Title: Drosophila melanogaster OstDelta Dolichyl-diphosphooligosaccharide--protein glycosyltransferase subunit 2 [Q7K110]

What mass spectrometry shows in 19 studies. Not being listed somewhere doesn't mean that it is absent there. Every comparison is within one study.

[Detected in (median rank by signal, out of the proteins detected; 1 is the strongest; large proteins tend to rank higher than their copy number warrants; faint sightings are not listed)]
• S2R+ cells	#170 of 4200 (1 study)
• prepupa	#340 of 6900 (1 study)
• trachea	#170 of 700 (1 study)
• larva	#500 of 5100 (2 studies, 250 to 750)
• embryo	#340 of 1600 (1 study)
• whole body	#680 of 4300 (2 studies, 560 to 810)
• flight muscle	#560 of 2200 (1 study)
• midgut	#460 of 1400 (3 studies, 280 to 560)
• head	#890 of 5300 (3 studies, 730 to 1000)
• testis	#1000 of 5700 (1 study)

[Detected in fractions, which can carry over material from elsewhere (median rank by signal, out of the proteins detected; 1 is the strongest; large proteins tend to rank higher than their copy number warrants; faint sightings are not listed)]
• S2 cells, lipid droplets	#57 of 4100 (1 study)
• Kc167 cells, nucleus	#180 of 3600 (1 study)
• L2-4 cells, soluble nuclear extract	#210 of 3800 (1 study)
• L2-4 cells, final pellet	#210 of 3300 (1 study)
• embryo, nucleus	#260 of 3600 (1 study)
• L2-4 cells, membranes	#300 of 3900 (1 study)
• L2-4 cells, chromatin	#350 of 3400 (1 study)
• L2-4 cells, cytoplasm	#880 of 3300 (1 study)

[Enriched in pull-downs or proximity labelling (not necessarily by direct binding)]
• NeutrAvidin pull-downs of biotinylated proteins from fat body of Drosophila melanogaster larvae 6 h after wing imaginal disc ablation; Golgi Mgat2-TurboID vs cytosolic V5-TurboID labeling: 4.5x (n=3)
• NeutrAvidin pull-downs of biotinylated proteins from fat body of Drosophila melanogaster larvae 6 h after wing imaginal disc ablation; ER BirA*G3-ER vs cytosolic V5-TurboID labeling: 4.3x (n=3)
• NeutrAvidin pull-downs of biotinylated proteins from fat body of Drosophila melanogaster larvae 6 h after wing imaginal disc ablation; Golgi Mgat2-TurboID vs lacZ without TurboID: 2.2x (n=3)
• NeutrAvidin pull-downs of biotinylated proteins from fat body of Drosophila melanogaster larvae 0 h after wing imaginal disc ablation; Golgi Mgat2-TurboID vs cytosolic V5-TurboID labeling: 5.3x (n=3); this study has 2 more such comparisons

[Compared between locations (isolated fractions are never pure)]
• Drosophila melanogaster; jump muscle vs flight muscle: 1.4x higher (n=2)